## CAR DC 3:0;Me

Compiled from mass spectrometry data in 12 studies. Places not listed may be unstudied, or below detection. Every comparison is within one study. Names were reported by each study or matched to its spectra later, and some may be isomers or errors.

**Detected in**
  blood plasma (Mus musculus); 2 studies
  feces (Homo sapiens); 1 study
  thyroid (Homo sapiens); 1 study
  blood plasma (Homo sapiens); 1 study
  vitreous humor (Homo sapiens); 1 study
  cecal contents (Mus musculus); 1 study
  hypothalamus (Mus musculus); 1 study
  nucleus accumbens (Mus musculus); 1 study
  feces (Mus musculus); 1 study
  infected red blood cells (Plasmodium falciparum with Homo sapiens); 1 study
  hippocampus (Rattus norvegicus); 1 study
  cortex (Rattus norvegicus); 1 study
  hypothalamus (Rattus norvegicus); 1 study
  gastrocnemius muscle (Rattus norvegicus); 1 study
  skeletal muscle (vastus lateralis) (Rattus norvegicus); 1 study
  heart (Rattus norvegicus); 1 study
  kidney (Rattus norvegicus); 1 study
  adrenal gland (Rattus norvegicus); 1 study
  colon (Rattus norvegicus); 1 study
  spleen (Rattus norvegicus); 1 study
  ovary (Rattus norvegicus); 1 study
  lung (Rattus norvegicus); 1 study
  small intestine (Rattus norvegicus); 1 study
  liver (Rattus norvegicus); 1 study
  brown adipose tissue (Rattus norvegicus); 1 study
  white adipose tissue (Rattus norvegicus); 1 study
  vena cava (Rattus norvegicus); 1 study
  feces (microbial community with Homo sapiens); 1 study

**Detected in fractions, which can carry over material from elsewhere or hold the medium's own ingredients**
  HT-29 cells, culture medium (Homo sapiens); 1 study
  Caco-2 cells, culture medium (Homo sapiens); 1 study

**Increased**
  cecal contents of 129S6/SvEvTac mice | high-fat diet (placebo water) vs chow diet | 11-fold (n=4)
  cecal contents of C57BL/6J mice | metronidazole vs placebo, both on high-fat diet | 2.1-fold (n=4)